## TUBB2, Tubulin beta-2 chain in Oryza sativa

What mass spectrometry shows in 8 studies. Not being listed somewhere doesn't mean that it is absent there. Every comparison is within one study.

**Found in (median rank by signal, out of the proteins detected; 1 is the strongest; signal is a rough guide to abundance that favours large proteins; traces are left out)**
• anther — rank 77 of 2000 (1 study)
• shoot — rank 520 of 4300 (1 study)
• shoot (Oryza sativa with Rhizoctonia solani) — rank 540 of 4300 (1 study)
• cultured cells — rank 460 of 1900 (1 study)
• leaf — rank 1500 of 7500 (3 studies, 590 to 1900)
• seedling — rank 2100 of 4200 (1 study)

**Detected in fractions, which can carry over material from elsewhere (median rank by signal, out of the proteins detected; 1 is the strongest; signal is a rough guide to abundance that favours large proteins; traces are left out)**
• leaf sheath, plasma membrane — rank 210 of 1900 (1 study)
• leaf, plasma membrane — rank 460 of 2000 (1 study)

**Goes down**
• leaves of two-week-old hydroponically grown rice plants; 150 mM NaCl (12 h) vs untreated: 1.9-fold (n=3)

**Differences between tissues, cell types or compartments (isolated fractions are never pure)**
• Oryza sativa; seed vs leaf: 10-fold lower (n=3)